## Polypyrimidine tract-binding protein 1 (PTBP1), Equus caballus

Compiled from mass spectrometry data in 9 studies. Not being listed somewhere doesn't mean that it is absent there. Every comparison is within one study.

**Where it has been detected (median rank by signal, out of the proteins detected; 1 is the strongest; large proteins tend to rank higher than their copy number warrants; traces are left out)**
myofibroblasts; no. 140 of 3200 (1 study)
endometrium; no. 210 of 2000 (1 study)
articular cartilage; no. 500 of 3000 (1 study)
synovial fluid; no. 260 of 670 (1 study)
yolk sac fluid; no. 280 of 660 (1 study)
common digital extensor tendon; no. 840 of 3800 (1 study)
superficial digital flexor tendon; no. 920 of 4600 (1 study)
deep digital flexor tendon; no. 1000 of 3900 (1 study)
dental pulp; no. 510 of 880 (1 study)
right atrium; no. 1300 of 4800 (1 study)
right ventricle; no. 1400 of 4600 (1 study)
left ventricle; no. 1600 of 4500 (1 study)
left atrium; no. 1700 of 3800 (2 studies, 1400 to 1900)